**FAM25A (Protein FAM25A), Sus scrofa**

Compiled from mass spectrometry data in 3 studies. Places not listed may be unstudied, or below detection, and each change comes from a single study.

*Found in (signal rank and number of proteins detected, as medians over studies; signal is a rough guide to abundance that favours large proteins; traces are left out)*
breast: no. 1000 of 2200 (1 study)
pancreatic ductal organoids: no. 2800 of 8300 (1 study)
anterior pituitary cells: no. 3200 of 6400 (1 study)